Homo sapiens DNA endonuclease RBBP8 (RBBP8)

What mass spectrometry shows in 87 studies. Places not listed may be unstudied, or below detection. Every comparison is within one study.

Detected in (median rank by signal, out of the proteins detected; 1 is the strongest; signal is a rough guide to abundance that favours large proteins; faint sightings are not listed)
- Ishikawa cells — rank 2000 of 6800 (1 study)
- urothelial cells (Homo sapiens with BK polyomavirus) — rank 2800 of 7500 (1 study)
- urothelial cells — rank 2800 of 7500 (1 study)
- OCI-Ly1 cells — rank 3100 of 7900 (1 study)
- renal proximal tubular epithelial cells (Homo sapiens with BK polyomavirus) — rank 3200 of 7500 (1 study)
- HaCaT cells — rank 3500 of 8400 (3 studies, 2900 to 6500)
- NALM-6 cells — rank 3400 of 8100 (1 study)
- RC-K8 cells — rank 3400 of 7800 (1 study)
- induced neurons — rank 3400 of 7600 (1 study)
- renal proximal tubular epithelial cells — rank 3400 of 7500 (1 study)
- skin tumor — rank 3400 of 6500 (1 study)
- JJN-3 cells — rank 3900 of 8400 (1 study)
- K562 cells — rank 3900 of 7900 (2 studies, 3000 to 4700)
- N/TERT-1 keratinocytes — rank 3900 of 6900 (1 study)
- HaCaT cells (Homo sapiens with Human alphaherpesvirus 1) — rank 3600 of 5800 (1 study)
- KBM-7 cells — rank 4200 of 7500 (1 study)
- Jurkat cells — rank 4400 of 8100 (2 studies, 2900 to 5900)
- A549 cells — rank 4400 of 8000 (3 studies, 3900 to 5000)
- cultured breast cell line — rank 4100 of 6900 (1 study)
- MDA-MB-231 cells — rank 4100 of 7000 (2 studies, 3400 to 4900)
- 1321N1 cells — rank 5300 of 11000 (1 study)
- Merkel cell carcinoma xenograft tumor (Homo sapiens with Mus musculus) — rank 5500 of 11000 (1 study)
- HCT116 cells — rank 4600 of 6900 (4 studies, 3900 to 7200)
- SNU-C5 cells (Homo sapiens with Escherichia coli) — rank 5300 of 9100 (1 study)
- MCF7 cells — rank 4800 of 7300 (4 studies, 2000 to 5900)
- SNU-C5 cells — rank 5000 of 8000 (1 study)
- iPSC-derived retinal pigment epithelium — rank 4900 of 7600 (1 study)
- PANC-1 cells — rank 5000 of 7800 (1 study)
- induced pluripotent stem cells — rank 4900 of 7500 (2 studies, 4800 to 5100)
- RKO cells — rank 4800 of 7000 (1 study)
- SEM cells — rank 5300 of 8100 (1 study)
- SH-SY5Y cells — rank 5800 of 9500 (2 studies, 5600 to 5900)
- T-ALL cells — rank 5100 of 7500 (1 study)
- embryoid bodies — rank 5800 of 9500 (1 study)
- NCI-H929 cells — rank 5600 of 8500 (1 study)
- KYSE-270 cells — rank 5600 of 8300 (1 study)
- MDA-MB-468 cells — rank 6500 of 11000 (1 study)
- Huh7 cells — rank 6600 of 11000 (1 study)
- MM.1S cells — rank 5800 of 8300 (1 study)
- HT-1080 cells — rank 6000 of 8900 (1 study)
- lymphoma cell lines — rank 6300 of 9100 (1 study)

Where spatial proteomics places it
- nucleus — NCI-H1568 cells, NCI-H1975 cells, NCI-H2009 cells, NCI-H727 cells, HEK293 cells
- nucleosol — HCC827 cells, MCF7 cells, NCI-H322 cells

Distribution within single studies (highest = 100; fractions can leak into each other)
- upper aerodigestive tract cancer cell lines 100, esophagus cancer cell lines 83, haematopoietic and lymphoid cancer cell lines 70, breast cancer cell lines 66, down to pleura cancer cell lines 24
- HCC1937 cells 100, BT-549 cells 56, HCC70 cells 54, LCC2 cells 47, down to MCF7 cells 34
- HCC38 cells 100, HCC1143 cells 72, T47D cells 59, CAL-51 cells 55, down to HCC1419 cells 31
- HCC1937 cells 100, BT-549 cells 54, MDA-MB-453 cells 52, MDA-MB-231 cells 40, down to SUM185PE cells 26

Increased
- EBV infection (4 days) vs uninfected [primary B cells isolated from human peripheral blood and cultured]: 1.7-fold (n=3)
- Sendai virus (8 h) vs uninfected [human fibroblast cells]: 1.7-fold (n=2)
- BRG1 knockout after 8 months vs early time point [human HCT116 colorectal cancer cells]: 1.8-fold (n=2)
- indisulam (24 h) vs DMSO [human HCT116 cells]: 3.7-fold (n=6)
- MLN4924 (2 µM, 6 h) vs DMSO [human HEK293T cells]: 2.5-fold (n=3)
- MLN4924 (2 µM, 24 h) vs DMSO [human HEK293T cells]: 3.2-fold (n=3)
- MG132 vs DMSO in complete medium [human HEK293T cells]: 1.8-fold (n=4)
- MLN4924 vs DMSO in complete medium [human HEK293T cells]: 2.8-fold (n=4)
- MLN4924 vs DMSO in cysteine-free medium [human HEK293T cells]: 2.7-fold (n=4)
- passage 0 vs day 17 of differentiation [human induced pluripotent stem cells differentiated into keratinocytes in culture]: 2.4-fold (n=5)
- squamous cell carcinoma vs adenocarcinoma [early-stage non-small cell lung cancer tumours]: 1.4-fold (n=32)
- 500 nM brequinar (7 days) vs DMSO [human PaTu-8902 pancreatic cancer cells]: 1.5-fold (n=3)

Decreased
- vemurafenib (24 h) vs untreated [human A375 melanoma cells]: quantified only in untreated (n=3)
- gefitinib (24 h) vs untreated, both with control siRNA [human A431 epidermoid carcinoma cells]: 1.3-fold (n=3)
- gefitinib (48 h) vs untreated, both with control siRNA [human A431 epidermoid carcinoma cells]: 1.5-fold (n=3)
- covalent PIN1 inhibitor CL41 vs DMSO [cultured human cells]: 1.5-fold (n=2)
- auxin-induced UPF1 depletion (15 h) vs DMSO [human HCT116 cells with auxin-inducible degron-tagged UPF1]: 1.6-fold (n=5)
- auxin-induced UPF1 depletion (18 h) vs DMSO [human HCT116 cells with auxin-inducible degron-tagged UPF1]: 1.6-fold (n=5)
- auxin-induced UPF1 depletion (24 h) vs DMSO [human HCT116 cells with auxin-inducible degron-tagged UPF1]: 2.4-fold (n=4)
- Torin2 (24 h) vs DMSO [human HMC3 microglial cells]: 3-fold (n=3)
- RSL3 vs vehicle (DMSO) [human HT-1080 fibrosarcoma cells]: 1.4-fold (n=3)
- PHD2 and GSTP1 double knockout vs control [human HT29 colorectal cancer cells]: quantified only in Control (n=3)
- day 1 vs day 0 of neuronal differentiation [H9 human embryonic stem cells differentiating into induced neurons by NGN2 induction]: 1.4-fold (n=2)
- day 2 vs day 0 of neuronal differentiation [H9 human embryonic stem cells differentiating into induced neurons by NGN2 induction]: 1.5-fold (n=2)
- day 4 vs day 0 of neuronal differentiation [H9 human embryonic stem cells differentiating into induced neurons by NGN2 induction]: 2.1-fold (n=2)
- day 6 vs day 0 of neuronal differentiation [H9 human embryonic stem cells differentiating into induced neurons by NGN2 induction]: 2.2-fold (n=2); this study has 3 more such comparisons
- day 17 of differentiation vs day 0 [human induced pluripotent stem cells differentiated into keratinocytes in culture]: 1.7-fold (n=5)
- long-term estrogen-deprived (LTED) vs parental, both serum-starved and unstimulated [human MCF7 breast cancer cells]: 4.4-fold (n=3)
- tamoxifen-resistant (TAMR) vs parental, both serum-starved and unstimulated [human MCF7 breast cancer cells]: quantified only in parental 0 min (n=3)
- long-term estrogen deprivation vs parental regular medium [human MCF7 breast cancer cells]: 2.5-fold (n=3)
- palbociclib (7 days) vs DMSO, in serum-containing medium [human MDA-MB-231 breast cancer cells]: 4.2-fold (n=2)
- palbociclib (7 days) vs DMSO, serum-free medium for the last 24 h [human MDA-MB-231 breast cancer cells]: 3.4-fold (n=3)
- WEHI-092 (10 µM, 24 h) vs DMSO [human MDA-MB-231 breast cancer cells]: 2.1-fold (n=5)
- WEHI-092 (6 h) vs DMSO [human MDA-MB-231 breast cancer cells]: 1.7-fold (n=5)
- WEHI-092 (24 h) vs DMSO [human MDA-MB-231 breast cancer cells]: 2.1-fold (n=5)
- palbociclib (24 h) vs DMSO [human MM.1S multiple myeloma cells]: 1.8-fold (n=2)
- YKL-06-102 (24 h) vs DMSO [human MM.1S multiple myeloma cells]: 1.7-fold (n=2)
- IFN-γ (48 h) vs no IFN-γ, both with PTP4A1 siRNA [human NCI-H1944 lung adenocarcinoma cells]: 1.6-fold (n=3)
- DOT1L inhibitor plus EZH2 inhibitor vs DMSO [human OCI-Ly18 diffuse large B cell lymphoma cells]: 1.6-fold (n=4)
- RMC-7977 (24 h) vs DMSO [human PANC-1 pancreatic cancer cells]: 2-fold (n=3)
- RMC-7977 (168 h) vs DMSO [human PANC-1 pancreatic cancer cells]: 3.3-fold (n=3)
- 5 uM brequinar (24 h) vs DMSO [human PaTu-8988T pancreatic cancer cells]: 1.7-fold (n=3)
- compound T (48 h) vs DMSO [human PC3 cells]: 2.1-fold (n=3)

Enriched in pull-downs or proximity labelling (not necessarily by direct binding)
- GFP-TRIB3 pull-down vs GFP alone [anti-GFP pull-downs from human HEK293T cells transiently expressing GFP-fusion proteins]: 70-fold (n=3)
- GFP-TRIB3 N-terminal deletion pull-down vs GFP alone [anti-GFP pull-downs from human HEK293T cells transiently expressing GFP-fusion proteins]: 120-fold (n=3)
- GFP-TRIB3 C-terminal deletion pull-down vs GFP alone [anti-GFP pull-downs from human HEK293T cells transiently expressing GFP-fusion proteins]: 88-fold (n=3)
- BioID-Myc-EYA4 pull-down vs BioID-Myc alone [streptavidin pull-downs of biotinylated proteins from human HEK293T cells expressing BioID-Myc constructs]: 150-fold (n=4)
- MAFG miniTurbo pull-down (DMSO) vs NLS-miniTurbo control [streptavidin pull-downs of biotinylated proteins from human HEK293T cells expressing miniTurbo fusions]: quantified only in MAFG DMSO (n=2)
- ZNF746 miniTurbo pull-down (DMSO) vs NLS-miniTurbo control [streptavidin pull-downs of biotinylated proteins from human HEK293T cells expressing miniTurbo fusions]: quantified only in ZNF746 DMSO (n=3)
- CDK5RAP2 pull-down vs no-antibody control, DMSO-treated [centrosome-bait immunoprecipitates from iPSC-derived human neural stem cells (day 15)]: quantified only in CDK5RAP2 DMSO (n=4)
- TurboID-TRIM52 pull-down vs TurboID-EGFP pull-down, both untreated [streptavidin pull-downs of biotinylated proteins from human RKO cells expressing TurboID-TRIM52 vs streptavidin pull-downs of biotinylated proteins from human RKO cells expressing TurboID-EGFP]: 2.4-fold (n=3)
- BRCA1 lacking exon 11 pull-down vs empty vector pull-down [anti-TY-1 pull-downs from human RPE1 hTERT TP53-/- BRCA1-/- cells with dox-inducible BRCA1 constructs]: quantified only in BRCA1 delta11 (n=3)
- TurboID-CSN5 with biotin vs without biotin [streptavidin pull-downs from human RPMI8226 cells expressing TurboID-CSN5]: quantified only in biotin (n=3)
- myc-BirA*-TLE1 proximity labelling vs myc-BirA* alone [streptavidin pull-downs from human U2OS cells expressing myc-BirA* constructs]: quantified only in TLE1 bait (n=2)
- myc-BirA*-TLE3 proximity labelling vs myc-BirA* alone [streptavidin pull-downs from human U2OS cells expressing myc-BirA* constructs]: quantified only in TLE3 bait (n=2)
- G3BP1-APEX vs NES-APEX pull-down, both with DMSO and arsenate stress [streptavidin pull-downs of APEX-biotinylated proteins from tetracycline-induced human U2OS cells under sodium arsenate stress]: quantified only in G3BP1-APEX DMSO (n=3)
- G3BP1-APEX vs NES-APEX pull-down, both with QUMA-1 and arsenate stress [streptavidin pull-downs of APEX-biotinylated proteins from tetracycline-induced human U2OS cells under sodium arsenate stress]: quantified only in G3BP1-APEX QUMA-1 (n=4)
- TurboID-Δ133p53α pull-down vs TurboID alone [streptavidin pull-downs from human U2OS Flp-In T-REx cells expressing TurboID fusions, induced with tetracycline for 24 h]: quantified only in Δ133p53α (n=3)

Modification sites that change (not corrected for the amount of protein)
- S10 phosphorylation (Q99708): vvDD-IL2 vaccinia virus infection vs mock [human PANC-1 pancreatic carcinoma cells]: 1.4-fold lower (n=4)
- S327 phosphorylation (Q99708): hypoxia and glucose deprivation vs normoxia and glucose-replete [human 5637 bladder cancer cells]: 1.8-fold lower (n=3)
- S327 phosphorylation (Q99708): MRTX1257 (24 h) vs DMSO [human MIA PaCa-2 pancreatic cancer cells]: 1.5-fold lower (n=4)
- S327 phosphorylation (Q99708): vvDD-IL2 vaccinia virus infection vs mock [human PANC-1 pancreatic carcinoma cells]: 1.5-fold lower (n=4)
- S327 phosphorylation (Q99708): DYRK1B-SFB overexpression (doxycycline, 36 h) vs DYRK1B control line [human RPE1 epithelial cells]: 3.3-fold lower (n=2)
- S327 phosphorylation (Q99708): DYRK1A(WT)-SFB overexpression vs parental [human RPE-1 retinal pigment epithelial cells]: 3.8-fold lower (n=4)
- S327 phosphorylation (Q99708): kinase-dead DYRK1A(K188R)-SFB vs wild-type DYRK1A-SFB overexpression [human RPE-1 retinal pigment epithelial cells]: 3.2-fold higher (n=4)
- S327 phosphorylation (Q99708): LB-100 (4 µM, 12 h) vs untreated [human SW-480 colorectal adenocarcinoma cells]: quantified only in untreated (n=4)
- S347 phosphorylation (Q99708): 30 min anti-IgM stimulation vs unstimulated, both with DMSO solvent [human BL-2 Burkitt lymphoma cells]: 1.3-fold higher (n=2)
- S347 phosphorylation (Q99708): vvDD-IL2 vaccinia virus infection vs mock [human PANC-1 pancreatic carcinoma cells]: 1.5-fold lower (n=4)
- S347 phosphorylation (Q99708): DYRK1A(WT)-SFB overexpression vs parental [human RPE-1 retinal pigment epithelial cells]: 3.2-fold lower (n=4)
- S347 phosphorylation (Q99708): kinase-dead DYRK1A(K188R)-SFB vs wild-type DYRK1A-SFB overexpression [human RPE-1 retinal pigment epithelial cells]: 3-fold higher (n=4)
- S379 phosphorylation (Q99708): 10% serum (10 min) vs untreated [human BT-474 cells]: 2.5-fold higher (n=4)
- S379 phosphorylation (Q99708): 10% serum (10 min) vs untreated [human HaCaT cells]: 6-fold higher (n=4)
- S379 phosphorylation (Q99708): Salmonella infection (30 min) vs uninfected [human HCT116 cells]: 1.8-fold higher (n=3)
- S379 phosphorylation (Q99708): 10% serum (10 min) vs untreated [human ML-1 cells]: 2.7-fold higher (n=4)
- S379 phosphorylation (Q99708): additional 10% serum (10 min) vs untreated [human SU-DHL-4 cells]: 2.5-fold higher (n=4)
- S539 phosphorylation (Q99708): 30 min anti-IgM stimulation vs unstimulated, both with DMSO solvent [human BL-2 Burkitt lymphoma cells]: 2.9-fold higher (n=2)
- S539 phosphorylation (Q99708): cisplatin for 24 h vs untreated, V5 control cells [human OVCAR5 ovarian cancer cells]: 4.2-fold lower (n=4)
- S539 phosphorylation (Q99708): additional 10% serum (10 min) vs untreated [human SU-DHL-4 cells]: 7.1-fold higher (n=4)
- S593 phosphorylation (Q99708): 30 min anti-IgM stimulation vs unstimulated, both with DMSO solvent [human BL-2 Burkitt lymphoma cells]: 1.9-fold higher (n=2)
- S593 phosphorylation (Q99708): 10% serum (10 min) vs untreated [human BT-474 cells]: 5.9-fold higher (n=4)
- S593 phosphorylation (Q99708): 10% serum (10 min) vs untreated [human HaCaT cells]: 29-fold higher (n=4)
- S593 phosphorylation (Q99708): Salmonella infection (30 min) vs uninfected [human HCT116 cells]: 1.6-fold higher (n=3)
- S593 phosphorylation (Q99708): Salmonella infection for 2 h vs 30 min [human HCT116 cells]: 2.3-fold lower (n=3)
- S723 phosphorylation (Q99708): ionizing irradiation vs untreated, urea lysis [human U2OS osteosarcoma cells]: 3.1-fold higher (n=3)
- S889 phosphorylation (Q99708): 10% serum (10 min) vs untreated [human BT-474 cells]: 2.6-fold lower (n=4)
- S889 phosphorylation (Q99708): vvDD-IL2 vaccinia virus infection vs mock [human PANC-1 pancreatic carcinoma cells]: 1.7-fold lower (n=4)
- T315 phosphorylation (Q99708): vvDD-IL2 vaccinia virus infection vs mock [human PANC-1 pancreatic carcinoma cells]: 1.4-fold lower (n=4)
- T315 phosphorylation (Q99708): LB-100 (4 µM, 12 h) vs untreated [human SW-480 colorectal adenocarcinoma cells]: 1.9-fold lower (n=4)
- T450 phosphorylation (Q99708): 30 min anti-IgM stimulation vs unstimulated, both with DMSO solvent [human BL-2 Burkitt lymphoma cells]: 2.8-fold higher (n=2)
- T450 phosphorylation (Q99708): 10% serum (10 min) vs untreated [human HaCaT cells]: 11-fold higher (n=4)